CELE_R148.5 PID domain-containing protein, Caenorhabditis elegans

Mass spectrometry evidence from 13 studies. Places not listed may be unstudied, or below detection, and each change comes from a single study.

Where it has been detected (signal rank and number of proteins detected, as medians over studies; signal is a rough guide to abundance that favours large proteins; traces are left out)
whole organism | no. 1800 of 5100 (3 studies, 1400 to 1900)
young adult | no. 2800 of 5200 (2 studies, 2500 to 3100)
whole body | no. 3100 of 5100 (4 studies, 2900 to 3300)
whole animal | no. 3100 of 5000 (3 studies, 2500 to 3400)

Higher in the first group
day 6 vs day 0, wild type — insoluble protein aggregates from Caenorhabditis elegans — 2.2-fold (n=3)
ufd-3 mutant vs wild type — whole Caenorhabditis elegans worms — 1.8-fold (n=3)